Tetratricopeptide repeat domain 38 (TTC38), Canis lupus

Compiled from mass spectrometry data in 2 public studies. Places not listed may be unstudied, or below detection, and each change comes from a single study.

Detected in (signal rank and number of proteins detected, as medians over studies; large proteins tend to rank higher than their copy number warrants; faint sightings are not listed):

• mammary tumor | rank 990 of 2000 (1 study)

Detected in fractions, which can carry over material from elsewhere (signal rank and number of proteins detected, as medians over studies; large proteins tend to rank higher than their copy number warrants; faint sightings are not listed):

• proximal colon, mucus | rank 340 of 3200 (1 study)
• distal colon, mucus | rank 390 of 3600 (1 study)
• cecum, mucus | rank 360 of 2700 (1 study)
• duodenum, mucus | rank 460 of 3300 (1 study)
• ileum, mucus | rank 480 of 3100 (1 study)
• jejunum, mucus | rank 500 of 3500 (1 study)